**Pseudomonas aeruginosa pslI, PslI**

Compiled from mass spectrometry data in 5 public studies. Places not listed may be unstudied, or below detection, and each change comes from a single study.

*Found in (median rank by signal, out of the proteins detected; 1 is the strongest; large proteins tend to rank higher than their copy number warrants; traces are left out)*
- cultured cells	no. 1800 of 4000 (4 studies, 1500 to 2900)
- cultured cells (Pseudomonas aeruginosa with Pseudomonas phage WCHPA-P1)	no. 1600 of 3400 (1 study)

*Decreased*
- Pseudomonas aeruginosa UCBPP-PA14 cells in MOPS minimal medium; nutrient-replete growth vs 48 h nitrogen starvation: 9.8-fold (n=4)